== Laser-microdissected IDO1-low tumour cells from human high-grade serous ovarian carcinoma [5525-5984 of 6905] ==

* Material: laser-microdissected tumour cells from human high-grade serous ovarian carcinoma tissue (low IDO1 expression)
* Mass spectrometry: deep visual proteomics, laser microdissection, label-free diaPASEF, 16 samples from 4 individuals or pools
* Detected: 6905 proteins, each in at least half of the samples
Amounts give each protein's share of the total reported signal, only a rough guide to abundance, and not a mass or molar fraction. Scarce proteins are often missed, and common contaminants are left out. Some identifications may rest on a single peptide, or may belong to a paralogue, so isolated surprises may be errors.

Symbol	Description	Amount (ppm)
HEATR5B	HEAT repeat-containing protein 5B	10
NAB1	NGFI-A-binding protein 1	10
LDB1	LIM domain-binding protein 1	10
MRPL34	Large ribosomal subunit protein bL34m	10
GATC	Glutamyl-tRNA(Gln) amidotransferase subunit C, mitochondrial	10
STK38L	Serine/threonine-protein kinase 38-like	10
LARP4	La-related protein 4	10
ENO3	Beta-enolase	10
PREX1	Phosphatidylinositol 3,4,5-trisphosphate-dependent Rac exchanger 1 protein	10
KMT2A	Histone-lysine N-methyltransferase 2A	10
OXSM	3-oxoacyl-[acyl-carrier-protein] synthase, mitochondrial	10
GINS4	DNA replication complex GINS protein SLD5	10
VTCN1	V-set domain-containing T-cell activation inhibitor 1	10
ZG16B	Pancreatic adenocarcinoma up-regulated factor	10
DNAL4	Dynein axonemal light chain 4	10
RBM23	Probable RNA-binding protein 23	10
ACAD11	Acyl-CoA dehydrogenase family member 11	10
GEMIN8	Gem-associated protein 8	10
CHD1	Chromodomain-helicase-DNA-binding protein 1	10
MYCBP2	E3 ubiquitin-protein ligase MYCBP2	10
SERF2	Small EDRK-rich factor 2	10
TANC1	Protein TANC1	10
GPATCH1	G patch domain-containing protein 1	10
MMAA	Methylmalonic aciduria type A protein, mitochondrial	10
SLC1A4	Neutral amino acid transporter A	10
PARVG	Gamma-parvin	10
CDCA5	Sororin	10
HDHD2	Haloacid dehalogenase-like hydrolase domain-containing protein 2	10
PAFAH2	Platelet-activating factor acetylhydrolase 2, cytoplasmic	9.9
FAM3A	Protein FAM3A	9.9
SAAL1	Protein SAAL1	9.9
MIDEAS	Mitotic deacetylase-associated SANT domain protein	9.9
AKR1B10	Aldo-keto reductase family 1 member B10	9.9
RNF149	E3 ubiquitin-protein ligase RNF149	9.9
PROS1	Vitamin K-dependent protein S	9.9
MTFMT	Methionyl-tRNA formyltransferase, mitochondrial	9.9
ANKMY2	Ankyrin repeat and MYND domain-containing protein 2	9.9
ARRDC1	Arrestin domain-containing protein 1	9.9
DNAJC5	DnaJ homolog subfamily C member 5	9.9
PALM3	Paralemmin-3	9.9
SRA1	Steroid receptor RNA activator 1	9.9
TAF4	Transcription initiation factor TFIID subunit 4	9.9
VHL	von Hippel-Lindau disease tumor suppressor	9.9
MOSPD2	Motile sperm domain-containing protein 2	9.9
MELTF	Melanotransferrin	9.9
CASP9	Caspase-9	9.9
POGK	Pogo transposable element with KRAB domain	9.9
PRKD2	Serine/threonine-protein kinase D2	9.8
LTV1	Protein LTV1 homolog	9.8
MTERF3	Transcription termination factor 3, mitochondrial	9.8
COL23A1	Collagen alpha-1(XXIII) chain	9.8
POLR3B	DNA-directed RNA polymerase III subunit RPC2	9.8
PTPRU	Receptor-type tyrosine-protein phosphatase U	9.8
IRAK1	Interleukin-1 receptor-associated kinase 1	9.8
TMEM186	Transmembrane protein 186	9.8
TTC39C	Tetratricopeptide repeat protein 39C	9.8
KIF22	Kinesin-like protein KIF22	9.8
SPECC1	Cytospin-B	9.7
EMC9	ER membrane protein complex subunit 9	9.7
FBH1	F-box DNA helicase 1	9.7
FAM20A	Pseudokinase FAM20A	9.7
HBD	Hemoglobin subunit delta	9.7
ACOX2	Peroxisomal acyl-coenzyme A oxidase 2	9.7
EXOSC1	Exosome complex component CSL4	9.7
ZCCHC3	Zinc finger CCHC domain-containing protein 3	9.7
GLTP	Glycolipid transfer protein	9.7
AP5Z1	AP-5 complex subunit zeta-1	9.7
KIF5C	Kinesin heavy chain isoform 5C	9.7
FXN	Frataxin, mitochondrial	9.7
CCNYL1	Cyclin-Y-like protein 1	9.7
ZNF146	Zinc finger protein OZF	9.7
FAM185A	Protein FAM185A	9.7
ARHGAP25	Rho GTPase-activating protein 25	9.7
RIN1	Ras and Rab interactor 1	9.7
SLC35F2	Solute carrier family 35 member F2	9.6
SPECC1L	Cytospin-A	9.6
PPP2R5C	Serine/threonine-protein phosphatase 2A 56 kDa regulatory subunit gamma isoform	9.6
NRDE2	Nuclear exosome regulator NRDE2	9.6
PLAAT3	Phospholipase A and acyltransferase 3	9.6
IGHV5-51	Immunoglobulin heavy variable 5-51	9.6
DROSHA	Ribonuclease 3	9.6
IL23R	Interleukin-23 receptor	9.6
CEP63	Centrosomal protein of 63 kDa	9.6
OSBPL10	Oxysterol-binding protein-related protein 10	9.6
GRAMD4	GRAM domain-containing protein 4	9.5
FAAH	Fatty-acid amide hydrolase 1	9.5
SHROOM3	Protein Shroom3	9.5
DDX60L	Probable ATP-dependent RNA helicase DDX60-like	9.5
IGSF9	Protein turtle homolog A	9.5
HEMK2	Methyltransferase HEMK2	9.5
CKS1B	Cyclin-dependent kinases regulatory subunit 1	9.5
CLK3	Dual specificity protein kinase CLK3	9.5
TWNK	Twinkle mtDNA helicase	9.5
IMUP	Immortalization up-regulated protein	9.5
CHPF	Chondroitin sulfate synthase 2	9.5
CEP170	Centrosomal protein of 170 kDa	9.5
WASHC3	WASH complex subunit 3	9.5
POLG	DNA polymerase subunit gamma-1	9.5
HDAC3	Histone deacetylase 3	9.5
SLC25A46	Mitochondrial outer membrane protein SLC25A46	9.5
PLPP2	Phospholipid phosphatase 2	9.5
ATF6B	Cyclic AMP-dependent transcription factor ATF-6 beta	9.4
PIAS2	E3 SUMO-protein ligase PIAS2	9.4
RPS6KB1	Ribosomal protein S6 kinase beta-1	9.4
BET1	BET1 homolog	9.4
USP6NL	USP6 N-terminal-like protein	9.4
MLST8	Target of rapamycin complex subunit LST8	9.4
SMG7	Nonsense-mediated mRNA decay factor SMG7	9.4
CASC3	Protein CASC3	9.4
TBXAS1	Thromboxane-A synthase	9.4
SERPINB7	Serpin B7	9.4
HMOX1	Heme oxygenase 1	9.4
CCNL2	Cyclin-L2	9.4
ADGRG2	Adhesion G-protein coupled receptor G2	9.4
ANO10	Anoctamin-10	9.4
POLR3E	DNA-directed RNA polymerase III subunit RPC5	9.4
OSCP1	Protein OSCP1	9.4
MTMR14	Phosphatidylinositol-3,5-bisphosphate 3-phosphatase MTMR14	9.4
ARHGAP27	Rho GTPase-activating protein 27	9.4
TSPYL1	Testis-specific Y-encoded-like protein 1	9.4
CLDN1	Claudin-1	9.4
OSBPL2	Oxysterol-binding protein-related protein 2	9.4
PBLD	Phenazine biosynthesis-like domain-containing protein	9.3
PCP4	Calmodulin regulator protein PCP4	9.3
TRAF3IP1	TRAF3-interacting protein 1	9.3
GPC1	Glypican-1	9.3
SDSL	Serine dehydratase-like	9.3
PCID2	PCI domain-containing protein 2	9.3
APLF	Aprataxin and PNK-like factor	9.3
SENP7	Sentrin-specific protease 7	9.3
HACL1	2-hydroxyacyl-CoA lyase 1	9.3
CLN3	Battenin	9.3
PDCD2L	Programmed cell death protein 2-like	9.3
POMGNT1	Protein O-linked-mannose beta-1,2-N-acetylglucosaminyltransferase 1	9.3
ZBTB33	Transcriptional regulator Kaiso	9.3
PPIP5K2	Inositol hexakisphosphate and diphosphoinositol-pentakisphosphate kinase 2	9.2
ASF1B	Histone chaperone ASF1B	9.2
POLR1E	DNA-directed RNA polymerase I subunit RPA49	9.2
CACUL1	CDK2-associated and cullin domain-containing protein 1	9.2
TTI1	TELO2-interacting protein 1 homolog	9.2
DPP8	Dipeptidyl peptidase 8	9.2
RFXAP	Regulatory factor X-associated protein	9.2
MSL3	MSL complex subunit 3	9.2
WRAP73	WD repeat-containing protein WRAP73	9.2
PRKAB1	5'-AMP-activated protein kinase subunit beta-1	9.2
MED27	Mediator of RNA polymerase II transcription subunit 27	9.2
E2F4	Transcription factor E2F4	9.1
ST3GAL1	CMP-N-acetylneuraminate-beta-galactosamide-alpha-2,3-sialyltransferase 1	9.1
PLSCR4	Phospholipid scramblase 4	9.1
IGF1R	Insulin-like growth factor 1 receptor	9.1
TRIM65	E3 ubiquitin-protein ligase TRIM65	9.1
CHPF2	Chondroitin sulfate glucuronyltransferase	9.1
ANO6	Anoctamin-6	9.1
PATJ	InaD-like protein	9.1
SHKBP1	SH3KBP1-binding protein 1	9.1
BMP2K	BMP-2-inducible protein kinase	9.1
ITM2C	Integral membrane protein 2C	9.1
ITFG1	T-cell immunomodulatory protein	9.1
MFSD5	Molybdate-anion transporter	9.1
HVCN1	Voltage-gated hydrogen channel 1	9.1
TAMM41	Phosphatidate cytidylyltransferase, mitochondrial	9.1
MRTFB	Myocardin-related transcription factor B	9.1
TGOLN2	Trans-Golgi network integral membrane protein 2	9.1
BRAP	BRCA1-associated protein	9.1
PADI2	Protein-arginine deiminase type-2	9.1
CCDC91	Coiled-coil domain-containing protein 91	9.1
SCOC	Short coiled-coil protein	9.1
NUP42	Nucleoporin NUP42	9.1
SERPINA6	Corticosteroid-binding globulin	9
NSRP1	Nuclear speckle splicing regulatory protein 1	9
NCOA7	Nuclear receptor coactivator 7	9
RCE1	CAAX prenyl protease 2	9
LMTK2	Serine/threonine-protein kinase LMTK2	9
MMACHC	Cyanocobalamin reductase / alkylcobalamin dealkylase	9
TUSC2	Tumor suppressor candidate 2	9
BCR	Breakpoint cluster region protein	9
TRIM41	E3 ubiquitin-protein ligase TRIM41	9
ABR	Active breakpoint cluster region-related protein	9
STK11IP	Serine/threonine-protein kinase 11-interacting protein	9
PABPC1L	Polyadenylate-binding protein 1-like	9
IGHMBP2	DNA-binding protein SMUBP-2	9
ERCC6	DNA excision repair protein ERCC-6	9
HMG20B	SWI/SNF-related matrix-associated actin-dependent regulator of chromatin subfamily E member 1-related	8.9
TAGLN3	Transgelin-3	8.9
PRAME	Melanoma antigen preferentially expressed in tumors	8.9
NAALADL2	Inactive N-acetylated-alpha-linked acidic dipeptidase-like protein 2	8.9
SGSM3	Small G protein signaling modulator 3	8.9
CPSF4	Cleavage and polyadenylation specificity factor subunit 4	8.9
EPB41L5	Band 4.1-like protein 5	8.9
BSPRY	B box and SPRY domain-containing protein	8.9
KBTBD2	Kelch repeat and BTB domain-containing protein 2	8.9
AKT2	RAC-beta serine/threonine-protein kinase	8.9
AMZ2	Archaemetzincin-2	8.9
FOXO3	Forkhead box protein O3	8.9
ISCA1	Iron-sulfur cluster assembly 1 homolog, mitochondrial	8.9
EXOSC3	Exosome complex component RRP40	8.9
F9	Coagulation factor IX	8.9
ISG20	Interferon-stimulated gene 20 kDa protein	8.9
PAN2	PAN2-PAN3 deadenylation complex catalytic subunit PAN2	8.9
TGIF2	Homeobox protein TGIF2	8.9
TBP/TBPL2	TATA-box-binding protein	8.9
CLCN7	H(+)/Cl(-) exchange transporter 7	8.8
PRX	Periaxin	8.8
PPP2R2D	Serine/threonine-protein phosphatase 2A 55 kDa regulatory subunit B delta isoform	8.8
SMURF1	E3 ubiquitin-protein ligase SMURF1	8.8
TRAPPC11	Trafficking protein particle complex subunit 11	8.8
ZNF593	Zinc finger protein 593	8.8
CST4	Cystatin-S	8.8
ZNF768	Zinc finger protein 768	8.8
RAD17	Cell cycle checkpoint protein RAD17	8.8
JUNB	Transcription factor JunB	8.8
CAND2	Cullin-associated NEDD8-dissociated protein 2	8.8
NMNAT3	Nicotinamide/nicotinic acid mononucleotide adenylyltransferase 3	8.8
RABGEF1	Rab5 GDP/GTP exchange factor	8.8
TRIM3	Tripartite motif-containing protein 3	8.8
EEF1AKMT2	EEF1A lysine methyltransferase 2	8.8
HPS5	BLOC-2 complex member HPS5	8.8
HMGN5	High mobility group nucleosome-binding domain-containing protein 5	8.8
SORBS2	Sorbin and SH3 domain-containing protein 2	8.8
CABLES1	CDK5 and ABL1 enzyme substrate 1	8.8
KLF13	Krueppel-like factor 13	8.8
CCZ1B/CCZ1	Vacuolar fusion protein CCZ1 homolog B	8.8
TMPPE	Transmembrane protein with metallophosphoesterase domain	8.8
DOLPP1	Dolichyldiphosphatase 1	8.8
CNIH4	Protein cornichon homolog 4	8.8
HOMEZ	Homeobox and leucine zipper protein Homez	8.7
SLU7	Pre-mRNA-splicing factor SLU7	8.7
PACS2	Phosphofurin acidic cluster sorting protein 2	8.7
FTSJ1	tRNA (cytidine(32)/guanosine(34)-2'-O)-methyltransferase	8.7
ICMT	Protein-S-isoprenylcysteine O-methyltransferase	8.7
CTSH	Pro-cathepsin H	8.7
KIF21A	Kinesin-like protein KIF21A	8.7
HACD2	Very-long-chain (3R)-3-hydroxyacyl-CoA dehydratase 2	8.7
CTTNBP2NL	CTTNBP2 N-terminal-like protein	8.7
ZNF428	Zinc finger protein 428	8.7
DPP4	Dipeptidyl peptidase 4	8.7
PLCG2	1-phosphatidylinositol 4,5-bisphosphate phosphodiesterase gamma-2	8.7
TSEN54	tRNA-splicing endonuclease subunit Sen54	8.7
PHLDB1	Pleckstrin homology-like domain family B member 1	8.7
ITPR1	Inositol 1,4,5-trisphosphate-gated calcium channel ITPR1	8.6
MAP2K4	Dual specificity mitogen-activated protein kinase kinase 4	8.6
SLC35E1	Solute carrier family 35 member E1	8.6
TRIO	Triple functional domain protein	8.6
ATG13	Autophagy-related protein 13	8.6
DCTN5	Dynactin subunit 5	8.6
CEP55	Centrosomal protein of 55 kDa	8.6
TMA16	Translation machinery-associated protein 16	8.6
NUDT12	NAD-capped RNA hydrolase NUDT12	8.6
NCAPG2	Condensin-2 complex subunit G2	8.6
ERCC6L	DNA excision repair protein ERCC-6-like	8.6
STEEP1	STING ER exit protein	8.6
SNIP1	Smad nuclear-interacting protein 1	8.6
ATRN	Attractin	8.6
RICTOR	Rapamycin-insensitive companion of mTOR	8.6
MLLT1	Protein ENL	8.6
GAN	Gigaxonin	8.6
ALOX15B	Polyunsaturated fatty acid lipoxygenase ALOX15B	8.6
FAM8A1	Protein FAM8A1	8.6
C1orf174	UPF0688 protein C1orf174	8.6
KIF3A	Kinesin-like protein KIF3A	8.6
POMP	Proteasome maturation protein	8.6
CNOT6L	CCR4-NOT transcription complex subunit 6-like	8.5
RABL2A/RABL2B	Rab-like protein 2A	8.5
XDH	Xanthine dehydrogenase/oxidase	8.5
SMUG1	Single-strand selective monofunctional uracil DNA glycosylase	8.5
NEDD1	Protein NEDD1	8.5
NCF4	Neutrophil cytosol factor 4	8.5
GSDME	Gasdermin-E	8.5
ITM2B	Integral membrane protein 2B	8.5
CCDC137	Coiled-coil domain-containing protein 137	8.5
ARID5B	AT-rich interactive domain-containing protein 5B	8.4
COL4A1	Collagen alpha-1(IV) chain	8.4
FAM83D	Protein FAM83D	8.4
SLC41A3	Solute carrier family 41 member 3	8.4
RHPN2	Rhophilin-2	8.4
POLR2D	DNA-directed RNA polymerase II subunit RPB4	8.4
ZBTB8OS	Protein archease	8.4
FBXL20	F-box/LRR-repeat protein 20	8.4
USP34	Ubiquitin carboxyl-terminal hydrolase 34	8.4
TOMM6	Mitochondrial import receptor subunit TOM6 homolog	8.4
TUFT1	Tuftelin	8.4
LRRC8D	Volume-regulated anion channel subunit LRRC8D	8.4
MICALL1	MICAL-like protein 1	8.4
MPRIP	Myosin phosphatase Rho-interacting protein	8.4
PRPF18	Pre-mRNA-splicing factor 18	8.4
PIGQ	Phosphatidylinositol N-acetylglucosaminyltransferase subunit Q	8.3
DLGAP5	Disks large-associated protein 5	8.3
CPM	Carboxypeptidase M	8.3
SDE2	Splicing regulator SDE2	8.3
TXNDC9	Thioredoxin domain-containing protein 9	8.3
INO80C	INO80 complex subunit C	8.3
ZNF346	Zinc finger protein 346	8.3
AMY1B/AMY1C/AMY1A	Alpha-amylase 1B	8.3
DGAT1	Diacylglycerol O-acyltransferase 1	8.3
COG1	Conserved oligomeric Golgi complex subunit 1	8.3
EIF4ENIF1	Eukaryotic translation initiation factor 4E transporter	8.3
IFT122	Intraflagellar transport protein 122 homolog	8.3
SLC39A14	Metal cation symporter ZIP14	8.3
CASTOR1	Cytosolic arginine sensor for mTORC1 subunit 1	8.3
ESR1	Estrogen receptor	8.3
BMI1	Polycomb complex protein BMI-1	8.3
KIRREL1	Kin of IRRE-like protein 1	8.3
GFER	FAD-linked sulfhydryl oxidase ALR	8.3
SORBS1	Sorbin and SH3 domain-containing protein 1	8.2
EHMT1	Histone-lysine N-methyltransferase EHMT1	8.2
RABEPK	Rab9 effector protein with kelch motifs	8.2
POLRMT	DNA-directed RNA polymerase, mitochondrial	8.2
MED13L	Mediator of RNA polymerase II transcription subunit 13-like	8.2
SIGIRR	Single Ig IL-1-related receptor	8.2
SMIM7	Small integral membrane protein 7	8.2
PTPRS	Receptor-type tyrosine-protein phosphatase S	8.2
INPP5D	Phosphatidylinositol 3,4,5-trisphosphate 5-phosphatase 1	8.2
NDUFAB1	Acyl carrier protein, mitochondrial	8.2
RBM45	RNA-binding protein 45	8.2
RYBP	RING1 and YY1-binding protein	8.2
ENGASE	Cytosolic endo-beta-N-acetylglucosaminidase	8.2
EXOG	Nuclease EXOG, mitochondrial	8.2
PPP1R12C	Protein phosphatase 1 regulatory subunit 12C	8.2
FAM111A	Serine protease FAM111A	8.2
CADM4	Cell adhesion molecule 4	8.2
KIAA1191	Putative monooxygenase p33MONOX	8.2
DDHD2	Triacylglycerol hydrolase DDHD2	8.2
ATAD3B	ATPase family AAA domain-containing protein 3B	8.1
MED28	Mediator of RNA polymerase II transcription subunit 28	8.1
HMMR	Hyaluronan mediated motility receptor	8.1
LTBP1	Latent-transforming growth factor beta-binding protein 1	8.1
ANAPC10	Anaphase-promoting complex subunit 10	8.1
ICA1	Islet cell autoantigen 1	8.1
SCIN	Scinderin	8.1
CCDC71L	Coiled-coil domain-containing protein 71L	8.1
IGLV3-9	Immunoglobulin lambda variable 3-9	8.1
MARCHF6	E3 ubiquitin-protein ligase MARCHF6	8.1
ERBB3	Receptor tyrosine-protein kinase erbB-3	8.1
LMBRD1	Lysosomal cobalamin transport escort protein LMBD1	8.1
PPP1R13B	Apoptosis-stimulating of p53 protein 1	8.1
TSPAN9	Tetraspanin-9	8.1
HLCS	Biotin--protein ligase	8.1
OSR2	Protein odd-skipped-related 2	8.1
ADGRE5	Adhesion G protein-coupled receptor E5	8.1
PUS7L	Pseudouridylate synthase PUS7L	8.1
BOD1	Biorientation of chromosomes in cell division protein 1	8.1
FBXO3	F-box only protein 3	8.1
TBC1D13	TBC1 domain family member 13	8.1
KATNA1	Katanin p60 ATPase-containing subunit A1	8.1
CLEC3B	Tetranectin	8.1
NAA30	N-alpha-acetyltransferase 30	8.1
DNAAF2	Protein kintoun	8
TSC22D1	TSC22 domain family protein 1	8
RNF167	E3 ubiquitin-protein ligase RNF167	8
TRAPPC2/TRAPPC2B	Trafficking protein particle complex subunit 2	8
RBPJ	Recombining binding protein suppressor of hairless	8
REXO4	RNA exonuclease 4	8
TBC1D4	TBC1 domain family member 4	8
CEP97	Centrosomal protein of 97 kDa	8
MICU2	Calcium uptake protein 2, mitochondrial	8
POMT1	Protein O-mannosyl-transferase 1	8
PALMD	Palmdelphin	8
COMMD7	COMM domain-containing protein 7	8
SETD2	Histone-lysine N-methyltransferase SETD2	8
CUL9	Cullin-9	8
NUDT8	Mitochondrial coenzyme A diphosphatase NUDT8	8
TYW5	tRNA wybutosine-synthesizing protein 5	8
WDR89	WD repeat-containing protein 89	8
ACTR6	Actin-related protein 6	8
ZC3H7A	Zinc finger CCCH domain-containing protein 7A	7.9
ATP2B3	Plasma membrane calcium-transporting ATPase 3	7.9
KLHL42	Kelch-like protein 42	7.9
LRCH3	DISP complex protein LRCH3	7.9
SUPT7L	STAGA complex 65 subunit gamma	7.9
FAM241B	Protein FAM241B	7.9
TRIM4	E3 ubiquitin-protein ligase TRIM4	7.9
MAP1A	Microtubule-associated protein 1A	7.9
PARP16	Protein mono-ADP-ribosyltransferase PARP16	7.9
PDZD8	PDZ domain-containing protein 8	7.9
ADGRV1	Adhesion G-protein coupled receptor V1	7.9
FARP2	FERM, ARHGEF and pleckstrin domain-containing protein 2	7.9
CCDC8	Coiled-coil domain-containing protein 8	7.9
WDR6	tRNA (34-2'-O)-methyltransferase regulator WDR6	7.9
MAX	Protein max	7.9
GNPDA2	Glucosamine-6-phosphate deaminase 2	7.9
REEP4	Receptor expression-enhancing protein 4	7.9
N4BP1	NEDD4-binding protein 1	7.9
KLHL7	Kelch-like protein 7	7.9
PHF2	Lysine-specific demethylase PHF2	7.9
PRMT9	Protein arginine N-methyltransferase 9	7.9
MZT2B	Mitotic-spindle organizing protein 2B	7.8
TOM1L2	TOM1-like protein 2	7.8
SEPTIN6	Septin-6	7.8
ARR3	Arrestin-C	7.8
AJUBA	LIM domain-containing protein ajuba	7.8
ZCCHC10	Zinc finger CCHC domain-containing protein 10	7.8
TOMM7	Mitochondrial import receptor subunit TOM7 homolog	7.8
PLB1	Phospholipase B1, membrane-associated	7.8
SEC14L2	SEC14-like protein 2	7.8
TIMELESS	Protein timeless homolog	7.8
EFCAB14	EF-hand calcium-binding domain-containing protein 14	7.8
AKTIP	AKT-interacting protein	7.8
HOMER3	Homer protein homolog 3	7.8
AFF4	AF4/FMR2 family member 4	7.8
SPC24	Kinetochore protein Spc24	7.8
YPEL5	Protein yippee-like 5	7.8
APPL2	DCC-interacting protein 13-beta	7.8
PAM	Peptidyl-glycine alpha-amidating monooxygenase	7.8
FANCD2	Fanconi anemia group D2 protein	7.7
ACVR1	Activin receptor type-1	7.7
GDF11	Growth/differentiation factor 11	7.7
B4GALT7	Beta-1,4-galactosyltransferase 7	7.7
BCL3	B-cell lymphoma 3 protein	7.7
AFTPH	Aftiphilin	7.7
TFB1M	Dimethyladenosine transferase 1, mitochondrial	7.7
NME7	Nucleoside diphosphate kinase homolog 7	7.7
AMPD3	AMP deaminase 3	7.7
RNF41	E3 ubiquitin-protein ligase NRDP1	7.7
ZFYVE26	Zinc finger FYVE domain-containing protein 26	7.7
TXNDC15	Thioredoxin domain-containing protein 15	7.7
RENBP	N-acylglucosamine 2-epimerase	7.7
SLC15A3	Solute carrier family 15 member 3	7.7
G6PC3	Glucose-6-phosphatase 3	7.7
UGGT2	UDP-glucose:glycoprotein glucosyltransferase 2	7.7
GRAMD2B	GRAM domain-containing protein 2B	7.7
INSR	Insulin receptor	7.7
LIN9	Protein lin-9 homolog	7.7
ST6GAL1	Beta-galactoside alpha-2,6-sialyltransferase 1	7.7
INPP5B	Type II inositol 1,4,5-trisphosphate 5-phosphatase	7.7
GIT2	ARF GTPase-activating protein GIT2	7.7
MGRN1	E3 ubiquitin-protein ligase MGRN1	7.6
NES	Nestin	7.6
ACP5	Tartrate-resistant acid phosphatase type 5	7.6
KLHL26	Kelch-like protein 26	7.6
EXOC6	Exocyst complex component 6	7.6
PHC2	Polyhomeotic-like protein 2	7.6
SCARB1	Scavenger receptor class B member 1	7.6
GPSM3	G-protein-signaling modulator 3	7.6
RNASE7	Ribonuclease 7	7.6
UNC80	Protein unc-80 homolog	7.6
SLC38A1	Sodium-coupled neutral amino acid symporter 1	7.6
ARRB2	Beta-arrestin-2	7.6
DDX55	ATP-dependent RNA helicase DDX55	7.6
PDK2	[Pyruvate dehydrogenase (acetyl-transferring)] kinase isozyme 2, mitochondrial	7.6
PDZK1IP1	PDZK1-interacting protein 1	7.6
CARNMT1	Carnosine N-methyltransferase	7.6
TOR3A	Torsin-3A	7.5
MEAF6	Chromatin modification-related protein MEAF6	7.5
THBS3	Thrombospondin-3	7.5
PDZD11	PDZ domain-containing protein 11	7.5
GXYLT1	Glucoside xylosyltransferase 1	7.5
NFX1	Transcriptional repressor NF-X1	7.5
NFRKB	Nuclear factor related to kappa-B-binding protein	7.5
PRMT2	Protein arginine N-methyltransferase 2	7.5
SIGLEC1	Sialoadhesin	7.5
CD58	Lymphocyte function-associated antigen 3	7.5
CHUK	Inhibitor of nuclear factor kappa-B kinase subunit alpha	7.5
C11orf52	Uncharacterized protein C11orf52	7.5
BRD9	Bromodomain-containing protein 9	7.5
TNIP1	TNFAIP3-interacting protein 1	7.5
SUPT3H	Transcription initiation protein SPT3 homolog	7.5
HMGA2	High mobility group protein HMGI-C	7.5
ABRACL	Costars family protein ABRACL	7.5
CLK2	Dual specificity protein kinase CLK2	7.5
PEX11G	Peroxisomal membrane protein 11C	7.5